## Atp6v1g2 V-type proton ATPase subunit G in Rattus norvegicus

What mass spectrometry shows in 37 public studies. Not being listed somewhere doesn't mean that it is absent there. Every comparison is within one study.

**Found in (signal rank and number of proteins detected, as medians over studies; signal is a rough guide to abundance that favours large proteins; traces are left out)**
• cerebral cortex [#180 of 3900 (1 study)]
• visual cortex [#150 of 1900 (1 study)]
• spinal dorsal horn [#200 of 1700 (1 study)]
• hippocampus [#450 of 4200 (10 studies, middle half 260 to 710)]
• neocortex [#450 of 3300 (1 study)]
• cerebellum molecular layer [#590 of 5100 (1 study)]
• brain [#480 of 3300 (5 studies, 150 to 820)]
• medial amygdala [#600 of 4500 (1 study)]
• cerebellar white matter [#630 of 4900 (1 study)]
• nucleus accumbens [#890 of 5900 (2 studies, 450 to 1300)]
• spinal cord [#1000 of 6700 (2 studies, 910 to 1100)]
• frontal cortex [#980 of 5800 (2 studies, 340 to 1600)]
• medial prefrontal cortex [#1100 of 4500 (1 study)]
• cortical neurons [#1700 of 4700 (1 study)]
• right atrium [#2100 of 5700 (1 study)]
• left atrium [#2200 of 5600 (1 study)]
• heart [#2700 of 5400 (2 studies, 2200 to 3300)]
• neurointermediate lobe of pituitary [#3700 of 7400 (2 studies, 2300 to 5000)]
• trigeminal ganglion [#3300 of 4800 (1 study)]

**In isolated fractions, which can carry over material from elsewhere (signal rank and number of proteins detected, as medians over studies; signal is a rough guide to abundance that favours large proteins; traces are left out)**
• brain, synaptic vesicles [#66 of 2300 (2 studies, 51 to 82)]
• hippocampus, synaptoneurosomes [#390 of 3800 (1 study)]
• striatum, membranes [#390 of 2400 (1 study)]
• hippocampus, synaptosomes [#630 of 2100 (1 study)]
• frontal cortex, synaptosomes [#1400 of 6700 (1 study)]

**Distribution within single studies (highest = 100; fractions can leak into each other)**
• left atrium 100, right atrium 94

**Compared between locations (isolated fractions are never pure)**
• synaptic vesicle fraction vs synaptosome fraction [Rattus norvegicus brain]: 6.3x higher (n=3)
• brain vs liver [Rattus norvegicus]: 6.7x higher (n=3)
• kidney vs liver [Rattus norvegicus]: 4.5x higher (n=3)
• right atrium vs right ventricle [heart tissue of rats]: quantified only in right atrium (n=3)